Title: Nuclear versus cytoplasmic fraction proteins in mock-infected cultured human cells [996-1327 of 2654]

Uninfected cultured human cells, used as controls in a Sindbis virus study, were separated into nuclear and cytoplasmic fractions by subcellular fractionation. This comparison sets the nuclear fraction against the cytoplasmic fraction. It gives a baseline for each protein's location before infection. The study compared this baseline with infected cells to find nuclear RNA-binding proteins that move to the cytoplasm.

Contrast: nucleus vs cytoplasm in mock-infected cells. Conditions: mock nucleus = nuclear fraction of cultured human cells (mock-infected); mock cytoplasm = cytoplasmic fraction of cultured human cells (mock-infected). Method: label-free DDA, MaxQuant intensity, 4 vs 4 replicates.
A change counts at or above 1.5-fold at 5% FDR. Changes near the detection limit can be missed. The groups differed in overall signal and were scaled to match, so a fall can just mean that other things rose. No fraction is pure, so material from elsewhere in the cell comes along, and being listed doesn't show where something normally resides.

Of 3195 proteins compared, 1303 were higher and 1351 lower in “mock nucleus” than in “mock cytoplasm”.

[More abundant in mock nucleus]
{"symbol": "ILF3", "factor": "28x", "same_direction_in": "4/4"}
{"symbol": "CSNK1G1/CSNK1G3/CSNK1G2", "factor": "28x", "same_direction_in": "4/4"}
{"symbol": "HNRNPU", "factor": "28x", "same_direction_in": "4/4"}
{"symbol": "PCM1", "factor": "28x", "same_direction_in": "4/4"}
{"symbol": "THOC2", "factor": "28x", "same_direction_in": "4/4"}
{"symbol": "SIN3A", "factor": "28x", "same_direction_in": "4/4"}
{"symbol": "SAP18", "factor": "27x", "same_direction_in": "4/4"}
{"symbol": "RNPS1", "factor": "27x", "same_direction_in": "4/4"}
{"symbol": "CDCA7L", "factor": "27x", "same_direction_in": "4/4"}
{"symbol": "GTF3C2", "factor": "27x", "same_direction_in": "4/4"}
{"symbol": "CBX1", "factor": "27x", "same_direction_in": "4/4"}
{"symbol": "TRIM27", "factor": "27x", "same_direction_in": "4/4"}
{"symbol": "YES1", "factor": "27x", "same_direction_in": "4/4"}
{"symbol": "NUP62", "factor": "27x", "same_direction_in": "4/4"}
{"symbol": "CHD1L", "factor": "26x", "same_direction_in": "4/4"}
{"symbol": "DDX17", "factor": "26x", "same_direction_in": "4/4"}
{"symbol": "CASP7", "factor": "26x", "same_direction_in": "4/4"}
{"symbol": "EXOSC4", "factor": "26x", "same_direction_in": "4/4"}
{"symbol": "KRT8", "factor": "26x", "same_direction_in": "4/4"}
{"symbol": "NUP88", "factor": "26x", "same_direction_in": "4/4"}
{"symbol": "RBPJ", "factor": "25x", "same_direction_in": "4/4"}
{"symbol": "LLPH", "factor": "25x", "same_direction_in": "4/4"}
{"symbol": "LSM6", "factor": "25x", "same_direction_in": "4/4"}
{"symbol": "EXOSC7", "factor": "25x", "same_direction_in": "4/4"}
{"symbol": "CCNK", "factor": "25x", "same_direction_in": "4/4"}
{"symbol": "CDK12", "factor": "25x", "same_direction_in": "4/4"}
{"symbol": "FLOT1", "factor": "25x", "same_direction_in": "4/4"}
{"symbol": "UTP3", "factor": "25x", "same_direction_in": "4/4"}
{"symbol": "SNRPC", "factor": "25x", "same_direction_in": "4/4"}
{"symbol": "CDC40", "factor": "25x", "same_direction_in": "4/4"}
{"symbol": "P3H3", "factor": "25x", "same_direction_in": "4/4"}
{"symbol": "VEZF1", "factor": "24x", "same_direction_in": "4/4"}
{"symbol": "GNL3L", "factor": "24x", "same_direction_in": "4/4"}
{"symbol": "SMARCD1", "factor": "24x", "same_direction_in": "4/4"}
{"symbol": "GTF3C1", "factor": "24x", "same_direction_in": "4/4"}
{"symbol": "EXOC6", "factor": "24x", "same_direction_in": "2/2"}
{"symbol": "SNRPD1", "factor": "24x", "same_direction_in": "4/4"}
{"symbol": "GNAS", "factor": "24x", "same_direction_in": "4/4"}
{"symbol": "FLOT2", "factor": "24x", "same_direction_in": "4/4"}
{"symbol": "CHERP", "factor": "23x", "same_direction_in": "4/4"}
{"symbol": "MGA", "factor": "23x", "same_direction_in": "4/4"}
{"symbol": "HMG20A", "factor": "23x", "same_direction_in": "4/4"}
{"symbol": "HMGA2", "factor": "23x", "same_direction_in": "4/4"}
{"symbol": "BRD8", "factor": "23x", "same_direction_in": "4/4"}
{"symbol": "PRPF31", "factor": "23x", "same_direction_in": "4/4"}
{"symbol": "GTPBP4", "factor": "23x", "same_direction_in": "4/4"}
{"symbol": "SARNP", "factor": "23x", "same_direction_in": "4/4"}
{"symbol": "CPNE3", "factor": "22x", "same_direction_in": "4/4"}
{"symbol": "EMG1", "factor": "22x", "same_direction_in": "4/4"}
{"symbol": "RBM39", "factor": "22x", "same_direction_in": "4/4"}
{"symbol": "CPSF2", "factor": "22x", "same_direction_in": "4/4"}
{"symbol": "PHF8", "factor": "22x", "same_direction_in": "4/4"}
{"symbol": "SNAP23", "factor": "22x", "same_direction_in": "4/4"}
{"symbol": "DSC2", "factor": "22x", "same_direction_in": "4/4"}
{"symbol": "LIN28B", "factor": "21x", "same_direction_in": "4/4"}
{"symbol": "UTP6", "factor": "21x", "same_direction_in": "4/4"}
{"symbol": "XPC", "factor": "21x", "same_direction_in": "4/4"}
{"symbol": "RMDN3", "factor": "21x", "same_direction_in": "4/4"}
{"symbol": "KRT19", "factor": "21x", "same_direction_in": "4/4"}
{"symbol": "TOE1", "factor": "21x", "same_direction_in": "4/4"}
{"symbol": "NXT1", "factor": "21x", "same_direction_in": "4/4"}
{"symbol": "LIG3", "factor": "21x", "same_direction_in": "4/4"}
{"symbol": "ARID1A", "factor": "21x", "same_direction_in": "4/4"}
{"symbol": "PRPF8", "factor": "21x", "same_direction_in": "4/4"}
{"symbol": "MYO1C", "factor": "21x", "same_direction_in": "4/4"}
{"symbol": "RSRC1", "factor": "21x", "same_direction_in": "4/4"}
{"symbol": "NPM1", "factor": "21x", "same_direction_in": "4/4"}
{"symbol": "PML", "factor": "21x", "same_direction_in": "4/4"}
{"symbol": "PABPN1/BCL2L2", "factor": "21x", "same_direction_in": "4/4"}
{"symbol": "RBBP6", "factor": "21x", "same_direction_in": "4/4"}
{"symbol": "SNRPB/SNRPN", "factor": "20x", "same_direction_in": "4/4"}
{"symbol": "INTS5", "factor": "20x", "same_direction_in": "4/4"}
{"symbol": "VRK1", "factor": "20x", "same_direction_in": "4/4"}
{"symbol": "SMARCC2", "factor": "20x", "same_direction_in": "4/4"}
{"symbol": "RAD50", "factor": "20x", "same_direction_in": "4/4"}
{"symbol": "PRPF4", "factor": "20x", "same_direction_in": "4/4"}
{"symbol": "RING1", "factor": "20x", "same_direction_in": "4/4"}
{"symbol": "MED20", "factor": "20x", "same_direction_in": "3/3"}
{"symbol": "SYNE1", "factor": "20x", "same_direction_in": "4/4"}
{"symbol": "C19orf53", "factor": "20x", "same_direction_in": "4/4"}
{"symbol": "ALYREF", "factor": "20x", "same_direction_in": "4/4"}
{"symbol": "IWS1", "factor": "20x", "same_direction_in": "4/4"}
{"symbol": "ATAD3B", "factor": "19x", "same_direction_in": "4/4"}
{"symbol": "RBM7", "factor": "19x", "same_direction_in": "4/4"}
{"symbol": "SMARCD2", "factor": "19x", "same_direction_in": "4/4"}
{"symbol": "PIBF1", "factor": "19x", "same_direction_in": "4/4"}
{"symbol": "CBX3", "factor": "19x", "same_direction_in": "4/4"}
{"symbol": "NFIA", "factor": "19x", "same_direction_in": "4/4"}
{"symbol": "NUP107", "factor": "19x", "same_direction_in": "4/4"}
{"symbol": "LUC7L3", "factor": "19x", "same_direction_in": "4/4"}
{"symbol": "RBM22", "factor": "19x", "same_direction_in": "4/4"}
{"symbol": "NUP133", "factor": "19x", "same_direction_in": "4/4"}
{"symbol": "PROCR", "factor": "19x", "same_direction_in": "4/4"}
{"symbol": "NCBP1", "factor": "18x", "same_direction_in": "4/4"}
{"symbol": "SNRPD3", "factor": "18x", "same_direction_in": "4/4"}
{"symbol": "RFC1", "factor": "18x", "same_direction_in": "4/4"}
{"symbol": "SREK1", "factor": "18x", "same_direction_in": "4/4"}
{"symbol": "HNRNPF", "factor": "18x", "same_direction_in": "4/4"}
{"symbol": "CKAP2", "factor": "18x", "same_direction_in": "4/4"}
{"symbol": "WDR5", "factor": "18x", "same_direction_in": "4/4"}
{"symbol": "ARHGEF12", "factor": "18x", "same_direction_in": "4/4"}
{"symbol": "MRE11", "factor": "18x", "same_direction_in": "4/4"}
{"symbol": "PPP1CC", "factor": "18x", "same_direction_in": "4/4"}
{"symbol": "SF3B6", "factor": "18x", "same_direction_in": "4/4"}
{"symbol": "EFTUD2", "factor": "18x", "same_direction_in": "4/4"}
{"symbol": "SRRM1", "factor": "18x", "same_direction_in": "4/4"}
{"symbol": "CREB1", "factor": "18x", "same_direction_in": "4/4"}
{"symbol": "PHF6", "factor": "18x", "same_direction_in": "4/4"}
{"symbol": "LEO1", "factor": "18x", "same_direction_in": "4/4"}
{"symbol": "SMARCE1", "factor": "18x", "same_direction_in": "4/4"}
{"symbol": "BUD31", "factor": "18x", "same_direction_in": "4/4"}
{"symbol": "RAE1", "factor": "18x", "same_direction_in": "4/4"}
{"symbol": "NUDT16L1", "factor": "17x", "same_direction_in": "4/4"}
{"symbol": "GNB2", "factor": "17x", "same_direction_in": "4/4"}
{"symbol": "CTNNBL1", "factor": "17x", "same_direction_in": "4/4"}
{"symbol": "U2AF1", "factor": "17x", "same_direction_in": "4/4"}
{"symbol": "POLR2G", "factor": "17x", "same_direction_in": "4/4"}
{"symbol": "ASH2L", "factor": "17x", "same_direction_in": "4/4"}
{"symbol": "EXOSC2", "factor": "17x", "same_direction_in": "4/4"}
{"symbol": "PBX1", "factor": "17x", "same_direction_in": "4/4"}
{"symbol": "DAZAP1", "factor": "17x", "same_direction_in": "4/4"}
{"symbol": "EXOSC3", "factor": "17x", "same_direction_in": "4/4"}
{"symbol": "DDX39B", "factor": "17x", "same_direction_in": "4/4"}
{"symbol": "NUP214", "factor": "17x", "same_direction_in": "4/4"}
{"symbol": "EXOSC8", "factor": "17x", "same_direction_in": "4/4"}
{"symbol": "WBP11", "factor": "17x", "same_direction_in": "4/4"}
{"symbol": "ATRX", "factor": "17x", "same_direction_in": "4/4"}
{"symbol": "NUP188", "factor": "17x", "same_direction_in": "4/4"}
{"symbol": "UBTF", "factor": "17x", "same_direction_in": "4/4"}
{"symbol": "DDX39A", "factor": "17x", "same_direction_in": "4/4"}
{"symbol": "MED4", "factor": "16x", "same_direction_in": "4/4"}
{"symbol": "TCERG1", "factor": "16x", "same_direction_in": "4/4"}
{"symbol": "SCAF4", "factor": "16x", "same_direction_in": "4/4"}
{"symbol": "CRNKL1", "factor": "16x", "same_direction_in": "4/4"}
{"symbol": "HNRNPD", "factor": "16x", "same_direction_in": "4/4"}
{"symbol": "CIRBP", "factor": "16x", "same_direction_in": "4/4"}
{"symbol": "RAD18", "factor": "16x", "same_direction_in": "4/4"}
{"symbol": "KIAA1671", "factor": "16x", "same_direction_in": "4/4"}
{"symbol": "CCDC59", "factor": "16x", "same_direction_in": "4/4"}
{"symbol": "APOBEC3C/APOBEC3F/APOBEC3D", "factor": "16x", "same_direction_in": "4/4"}
{"symbol": "ANXA11", "factor": "16x", "same_direction_in": "4/4"}
{"symbol": "CDCA5", "factor": "16x", "same_direction_in": "4/4"}
{"symbol": "PPIL2", "factor": "16x", "same_direction_in": "4/4"}
{"symbol": "PON2", "factor": "16x", "same_direction_in": "4/4"}
{"symbol": "MPG", "factor": "16x", "same_direction_in": "4/4"}
{"symbol": "MTREX", "factor": "16x", "same_direction_in": "4/4"}
{"symbol": "ITPR3", "factor": "16x", "same_direction_in": "4/4"}
{"symbol": "RBM3", "factor": "16x", "same_direction_in": "4/4"}
{"symbol": "CHD1", "factor": "16x", "same_direction_in": "4/4"}
{"symbol": "NUP85", "factor": "16x", "same_direction_in": "4/4"}
{"symbol": "MTMR2", "factor": "15x", "same_direction_in": "4/4"}
{"symbol": "NUP93", "factor": "15x", "same_direction_in": "4/4"}
{"symbol": "UTP25", "factor": "15x", "same_direction_in": "4/4"}
{"symbol": "NUP54", "factor": "15x", "same_direction_in": "4/4"}
{"symbol": "U2AF2", "factor": "15x", "same_direction_in": "4/4"}
{"symbol": "GTF2I", "factor": "15x", "same_direction_in": "4/4"}
{"symbol": "RRAS2/RRAS", "factor": "15x", "same_direction_in": "4/4"}
{"symbol": "GK/GK3", "factor": "15x", "same_direction_in": "4/4"}
{"symbol": "ZCRB1", "factor": "15x", "same_direction_in": "4/4"}
{"symbol": "BCL7A", "factor": "15x", "same_direction_in": "4/4"}
{"symbol": "RBM4", "factor": "15x", "same_direction_in": "4/4"}
{"symbol": "PTBP1", "factor": "15x", "same_direction_in": "4/4"}
{"symbol": "SRSF2", "factor": "15x", "same_direction_in": "4/4"}
{"symbol": "KIF23", "factor": "14x", "same_direction_in": "4/4"}
{"symbol": "NFYC", "factor": "14x", "same_direction_in": "4/4"}
{"symbol": "AURKA", "factor": "14x", "same_direction_in": "4/4"}

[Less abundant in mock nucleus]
{"symbol": "TMED5", "factor": "8.2x", "same_direction_in": "3/3"}
{"symbol": "PSAT1", "factor": "8.2x", "same_direction_in": "4/4"}
{"symbol": "ARL3", "factor": "8.2x", "same_direction_in": "3/3"}
{"symbol": "MGMT", "factor": "8.2x", "same_direction_in": "4/4"}
{"symbol": "ATIC", "factor": "8.2x", "same_direction_in": "4/4"}
{"symbol": "CLPP", "factor": "8.2x", "same_direction_in": "4/4"}
{"symbol": "PAFAH1B2", "factor": "8.1x", "same_direction_in": "4/4"}
{"symbol": "UBE2T", "factor": "8.1x", "same_direction_in": "4/4"}
{"symbol": "GDI1", "factor": "8.1x", "same_direction_in": "4/4"}
{"symbol": "MZT2B/MZT2A", "factor": "8.1x", "same_direction_in": "3/3"}
{"symbol": "RASAL2", "factor": "8.1x", "same_direction_in": "4/4"}
{"symbol": "SEPTIN9", "factor": "8.1x", "same_direction_in": "4/4"}
{"symbol": "CAP1", "factor": "8.1x", "same_direction_in": "4/4"}
{"symbol": "VAT1", "factor": "8.1x", "same_direction_in": "4/4"}
{"symbol": "PHGDH", "factor": "8.1x", "same_direction_in": "4/4"}
{"symbol": "GLA", "factor": "8.1x", "same_direction_in": "4/4"}
{"symbol": "PSMC1", "factor": "8x", "same_direction_in": "4/4"}
{"symbol": "DUT", "factor": "8x", "same_direction_in": "4/4"}
{"symbol": "GSPT1", "factor": "8x", "same_direction_in": "4/4"}
{"symbol": "AK1", "factor": "8x", "same_direction_in": "3/3"}
{"symbol": "DHFR", "factor": "8x", "same_direction_in": "3/3"}
{"symbol": "RAB11B", "factor": "7.9x", "same_direction_in": "4/4"}
{"symbol": "RAB7A", "factor": "7.9x", "same_direction_in": "4/4"}
{"symbol": "RHEB", "factor": "7.9x", "same_direction_in": "4/4"}
{"symbol": "SAMHD1", "factor": "7.9x", "same_direction_in": "3/3"}
{"symbol": "STMN1", "factor": "7.9x", "same_direction_in": "4/4"}
{"symbol": "SLC3A2", "factor": "7.9x", "same_direction_in": "4/4"}
{"symbol": "SNCA", "factor": "7.9x", "same_direction_in": "2/2"}
{"symbol": "OGFR", "factor": "7.9x", "same_direction_in": "4/4"}
{"symbol": "TNPO3", "factor": "7.8x", "same_direction_in": "4/4"}
{"symbol": "NNT", "factor": "7.8x", "same_direction_in": "4/4"}
{"symbol": "FASN", "factor": "7.8x", "same_direction_in": "4/4"}
{"symbol": "UBR4", "factor": "7.8x", "same_direction_in": "4/4"}
{"symbol": "MOB1A/MOB1B", "factor": "7.8x", "same_direction_in": "2/2"}
{"symbol": "AKR7A2", "factor": "7.8x", "same_direction_in": "4/4"}
{"symbol": "RAB8A", "factor": "7.8x", "same_direction_in": "4/4"}
{"symbol": "AGPS", "factor": "7.8x", "same_direction_in": "2/2"}
{"symbol": "TSN", "factor": "7.8x", "same_direction_in": "4/4"}
{"symbol": "PGAM1", "factor": "7.7x", "same_direction_in": "4/4"}
{"symbol": "RTN4", "factor": "7.7x", "same_direction_in": "4/4"}
{"symbol": "RELA", "factor": "7.7x", "same_direction_in": "3/3"}
{"symbol": "CANX", "factor": "7.7x", "same_direction_in": "4/4"}
{"symbol": "YARS1", "factor": "7.7x", "same_direction_in": "4/4"}
{"symbol": "ENOPH1", "factor": "7.7x", "same_direction_in": "3/3"}
{"symbol": "RAB3GAP1", "factor": "7.6x", "same_direction_in": "4/4"}
{"symbol": "ABCF3", "factor": "7.6x", "same_direction_in": "2/2"}
{"symbol": "PSMA4", "factor": "7.6x", "same_direction_in": "4/4"}
{"symbol": "NAXE", "factor": "7.6x", "same_direction_in": "4/4"}
{"symbol": "PLCG1", "factor": "7.6x", "same_direction_in": "2/2"}
{"symbol": "AHSA1", "factor": "7.6x", "same_direction_in": "4/4"}
{"symbol": "APRT", "factor": "7.6x", "same_direction_in": "4/4"}
{"symbol": "CRYZ", "factor": "7.6x", "same_direction_in": "3/3"}
{"symbol": "SIRT1", "factor": "7.6x", "same_direction_in": "2/2"}
{"symbol": "TES", "factor": "7.6x", "same_direction_in": "4/4"}
{"symbol": "PPP3CA/PPP3CB", "factor": "7.5x", "same_direction_in": "3/3"}
{"symbol": "HARS1", "factor": "7.5x", "same_direction_in": "4/4"}
{"symbol": "VPS29", "factor": "7.5x", "same_direction_in": "4/4"}
{"symbol": "ACAT1", "factor": "7.5x", "same_direction_in": "4/4"}
{"symbol": "UFD1", "factor": "7.5x", "same_direction_in": "4/4"}
{"symbol": "RBM12", "factor": "7.5x", "same_direction_in": "4/4"}
{"symbol": "GPI", "factor": "7.5x", "same_direction_in": "4/4"}
{"symbol": "COPE", "factor": "7.4x", "same_direction_in": "4/4"}
{"symbol": "DUSP3", "factor": "7.4x", "same_direction_in": "3/3"}
{"symbol": "TTC9C", "factor": "7.4x", "same_direction_in": "4/4"}
{"symbol": "VBP1", "factor": "7.4x", "same_direction_in": "4/4"}
{"symbol": "BLMH", "factor": "7.3x", "same_direction_in": "4/4"}
{"symbol": "IRF2BP1", "factor": "7.3x", "same_direction_in": "2/2"}
{"symbol": "TIPRL", "factor": "7.2x", "same_direction_in": "4/4"}
{"symbol": "SARS1", "factor": "7.2x", "same_direction_in": "4/4"}
{"symbol": "MTPN", "factor": "7.2x", "same_direction_in": "4/4"}
{"symbol": "PEBP1", "factor": "7.2x", "same_direction_in": "4/4"}
{"symbol": "TTLL12", "factor": "7.2x", "same_direction_in": "4/4"}
{"symbol": "ATP5PB", "factor": "7.2x", "same_direction_in": "4/4"}
{"symbol": "ALDOA", "factor": "7.2x", "same_direction_in": "4/4"}
{"symbol": "TRAP1", "factor": "7.1x", "same_direction_in": "4/4"}
{"symbol": "BAG6", "factor": "7.1x", "same_direction_in": "4/4"}
{"symbol": "UAP1L1", "factor": "7.1x", "same_direction_in": "3/3"}
{"symbol": "TLE3", "factor": "7.1x", "same_direction_in": "4/4"}
{"symbol": "DIAPH1", "factor": "7.1x", "same_direction_in": "4/4"}
{"symbol": "PSMC6", "factor": "7x", "same_direction_in": "4/4"}
{"symbol": "EPS15", "factor": "7x", "same_direction_in": "4/4"}
{"symbol": "NIPSNAP1", "factor": "7x", "same_direction_in": "4/4"}
{"symbol": "SEPTIN7", "factor": "7x", "same_direction_in": "4/4"}
{"symbol": "PSME3IP1", "factor": "7x", "same_direction_in": "2/2"}
{"symbol": "PRPS1", "factor": "7x", "same_direction_in": "4/4"}
{"symbol": "PPM1G", "factor": "7x", "same_direction_in": "4/4"}
{"symbol": "PSMA7", "factor": "7x", "same_direction_in": "4/4"}
{"symbol": "SDHA", "factor": "7x", "same_direction_in": "4/4"}
{"symbol": "AP3B1", "factor": "6.9x", "same_direction_in": "4/4"}
{"symbol": "SARS2", "factor": "6.9x", "same_direction_in": "4/4"}
{"symbol": "BLVRA", "factor": "6.9x", "same_direction_in": "4/4"}
{"symbol": "AGFG1", "factor": "6.9x", "same_direction_in": "4/4"}
{"symbol": "MIF", "factor": "6.9x", "same_direction_in": "4/4"}
{"symbol": "LDHA", "factor": "6.9x", "same_direction_in": "4/4"}
{"symbol": "SLFN11", "factor": "6.8x", "same_direction_in": "4/4"}
{"symbol": "EIF2B4", "factor": "6.8x", "same_direction_in": "2/2"}
{"symbol": "CAPN1", "factor": "6.8x", "same_direction_in": "3/3"}
{"symbol": "MDH2", "factor": "6.8x", "same_direction_in": "4/4"}
{"symbol": "SRM", "factor": "6.8x", "same_direction_in": "4/4"}
{"symbol": "UCHL1", "factor": "6.8x", "same_direction_in": "4/4"}
{"symbol": "PLPBP", "factor": "6.8x", "same_direction_in": "3/3"}
{"symbol": "PPM1F", "factor": "6.8x", "same_direction_in": "3/3"}
{"symbol": "MAP1B", "factor": "6.8x", "same_direction_in": "4/4"}
{"symbol": "AKR1A1", "factor": "6.8x", "same_direction_in": "4/4"}
{"symbol": "PNP", "factor": "6.8x", "same_direction_in": "4/4"}
{"symbol": "CAND1", "factor": "6.8x", "same_direction_in": "4/4"}
{"symbol": "PKM", "factor": "6.7x", "same_direction_in": "4/4"}
{"symbol": "GSTO1", "factor": "6.7x", "same_direction_in": "4/4"}
{"symbol": "PPP5C", "factor": "6.7x", "same_direction_in": "4/4"}
{"symbol": "ARHGDIA", "factor": "6.7x", "same_direction_in": "4/4"}
{"symbol": "GOLM1", "factor": "6.7x", "same_direction_in": "3/3"}
{"symbol": "PFDN5", "factor": "6.7x", "same_direction_in": "4/4"}
{"symbol": "LTV1", "factor": "6.7x", "same_direction_in": "4/4"}
{"symbol": "THUMPD1", "factor": "6.6x", "same_direction_in": "3/3"}
{"symbol": "STIP1", "factor": "6.6x", "same_direction_in": "4/4"}
{"symbol": "MAP1S", "factor": "6.6x", "same_direction_in": "3/3"}
{"symbol": "MRPS21", "factor": "6.6x", "same_direction_in": "4/4"}
{"symbol": "KIF11", "factor": "6.6x", "same_direction_in": "3/3"}
{"symbol": "LRBA", "factor": "6.5x", "same_direction_in": "3/3"}
{"symbol": "GSTP1", "factor": "6.5x", "same_direction_in": "4/4"}
{"symbol": "AHCY", "factor": "6.5x", "same_direction_in": "4/4"}
{"symbol": "HSPBP1", "factor": "6.5x", "same_direction_in": "4/4"}
{"symbol": "PPP2R2A", "factor": "6.5x", "same_direction_in": "4/4"}
{"symbol": "RTN3", "factor": "6.5x", "same_direction_in": "4/4"}
{"symbol": "PLS3", "factor": "6.5x", "same_direction_in": "4/4"}
{"symbol": "UBXN1", "factor": "6.5x", "same_direction_in": "3/3"}
{"symbol": "NADK2", "factor": "6.5x", "same_direction_in": "2/2"}
{"symbol": "PSMA6", "factor": "6.5x", "same_direction_in": "4/4"}
{"symbol": "BLVRB", "factor": "6.5x", "same_direction_in": "3/3"}
{"symbol": "PGRMC2", "factor": "6.5x", "same_direction_in": "4/4"}
{"symbol": "SEC23B", "factor": "6.4x", "same_direction_in": "4/4"}
{"symbol": "RAB5A", "factor": "6.4x", "same_direction_in": "2/2"}
{"symbol": "PLD3", "factor": "6.4x", "same_direction_in": "4/4"}
{"symbol": "ATP5PD", "factor": "6.4x", "same_direction_in": "4/4"}
{"symbol": "CHORDC1", "factor": "6.4x", "same_direction_in": "4/4"}
{"symbol": "STAM", "factor": "6.4x", "same_direction_in": "3/3"}
{"symbol": "PSMA2", "factor": "6.4x", "same_direction_in": "4/4"}
{"symbol": "TARS1", "factor": "6.4x", "same_direction_in": "4/4"}
{"symbol": "PSMG1", "factor": "6.4x", "same_direction_in": "4/4"}
{"symbol": "ECI2", "factor": "6.4x", "same_direction_in": "4/4"}
{"symbol": "UBA1", "factor": "6.4x", "same_direction_in": "4/4"}
{"symbol": "PSMB1", "factor": "6.3x", "same_direction_in": "4/4"}
{"symbol": "ZMPSTE24", "factor": "6.3x", "same_direction_in": "4/4"}
{"symbol": "PGD", "factor": "6.3x", "same_direction_in": "4/4"}
{"symbol": "PSMB5", "factor": "6.3x", "same_direction_in": "4/4"}
{"symbol": "IPO11", "factor": "6.3x", "same_direction_in": "2/2"}
{"symbol": "IDE", "factor": "6.3x", "same_direction_in": "4/4"}
{"symbol": "PSMD11", "factor": "6.3x", "same_direction_in": "4/4"}
{"symbol": "FDPS", "factor": "6.2x", "same_direction_in": "4/4"}
{"symbol": "AARS2", "factor": "6.2x", "same_direction_in": "4/4"}
{"symbol": "PTGES3", "factor": "6.2x", "same_direction_in": "4/4"}
{"symbol": "AHCYL1", "factor": "6.2x", "same_direction_in": "4/4"}
{"symbol": "PPP4R3A", "factor": "6.2x", "same_direction_in": "3/3"}
{"symbol": "CKB", "factor": "6.2x", "same_direction_in": "4/4"}
{"symbol": "UFM1", "factor": "6.2x", "same_direction_in": "3/3"}
{"symbol": "WDR77", "factor": "6.2x", "same_direction_in": "4/4"}
{"symbol": "GATD3", "factor": "6.2x", "same_direction_in": "4/4"}
{"symbol": "AK2", "factor": "6.2x", "same_direction_in": "4/4"}
{"symbol": "HDHD5", "factor": "6.1x", "same_direction_in": "2/2"}
{"symbol": "TPI1", "factor": "6.1x", "same_direction_in": "4/4"}
{"symbol": "CLIC1", "factor": "6.1x", "same_direction_in": "4/4"}
{"symbol": "HADH", "factor": "6.1x", "same_direction_in": "2/2"}
{"symbol": "ITGB1", "factor": "6.1x", "same_direction_in": "4/4"}
{"symbol": "SEPTIN2", "factor": "6.1x", "same_direction_in": "4/4"}
{"symbol": "ILKAP", "factor": "6.1x", "same_direction_in": "2/2"}
{"symbol": "MYDGF", "factor": "6.1x", "same_direction_in": "3/3"}